**Formin binding protein 1 like (FNBP1L) in Bos taurus**

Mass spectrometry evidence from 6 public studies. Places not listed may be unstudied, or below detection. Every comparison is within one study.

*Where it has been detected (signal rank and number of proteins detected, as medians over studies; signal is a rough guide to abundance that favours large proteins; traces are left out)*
* testis | no. 1300 of 4400 (1 study)
* myoblasts | no. 1800 of 4800 (1 study)
* MDBK cells | no. 1900 of 3100 (1 study)
* MDBK cells (Bos taurus with Caprine alphaherpesvirus 1) | no. 1900 of 3100 (1 study)
* anterior pituitary | no. 2200 of 3800 (1 study)
* arcuate nucleus | no. 2900 of 4300 (1 study)
* kidney | no. 3400 of 5200 (1 study)

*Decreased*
* conventional differentiation medium vs undifferentiated myoblasts in myoblast medium — primary bovine myoblast lines derived from skeletal muscle and expanded in culture — 1.5-fold (n=2)